**PC P-40:6**

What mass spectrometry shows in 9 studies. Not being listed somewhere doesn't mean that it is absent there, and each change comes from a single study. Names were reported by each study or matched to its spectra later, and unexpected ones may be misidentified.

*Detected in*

- blood plasma (Homo sapiens) | 3 studies
- SKOV3IP1 cells (Homo sapiens) | 1 study
- BT-549 cells (Homo sapiens) | 1 study
- 22Rv1 cells (Homo sapiens) | 1 study
- umbilical cord blood plasma (Homo sapiens) | 1 study
- cord blood plasma (Homo sapiens) | 1 study
- adipose stem cells (Homo sapiens) | 1 study
- blood serum (Mus musculus) | 1 study
- CD8+ T cells (Mus musculus) | 1 study

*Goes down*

- pancreatic cancer vs healthy, in human blood plasma: 2.2× (n=104)